Title: CRYM, Ketimine reductase mu-crystallin in Equus caballus [A0A9L0TFF4]

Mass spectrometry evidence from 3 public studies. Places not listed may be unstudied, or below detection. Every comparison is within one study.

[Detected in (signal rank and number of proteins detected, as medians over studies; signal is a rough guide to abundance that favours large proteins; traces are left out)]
• dental pulp [rank 600 of 880 (1 study)]
• common digital extensor tendon [rank 2100 of 3800 (1 study)]
• superficial digital flexor tendon [rank 2400 of 4600 (1 study)]
• deep digital flexor tendon [rank 2400 of 3900 (1 study)]
• right atrium [rank 3300 of 4800 (1 study)]